**Solanum lycopersicum LOC101267885 (phosphoglucomutase (alpha-D-glucose-1,6-bisphosphate-dependent))**

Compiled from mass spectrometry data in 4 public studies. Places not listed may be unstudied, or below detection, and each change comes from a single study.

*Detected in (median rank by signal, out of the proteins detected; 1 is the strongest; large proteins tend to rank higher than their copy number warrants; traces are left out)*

- stamen [no. 33 of 2100 (1 study)]
- leaf [no. 160 of 2100 (1 study)]

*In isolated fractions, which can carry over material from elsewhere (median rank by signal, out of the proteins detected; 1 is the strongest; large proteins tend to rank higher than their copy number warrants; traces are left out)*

- phloem exudate [no. 92 of 1900 (1 study)]
- leaf, apoplast [no. 130 of 520 (1 study)]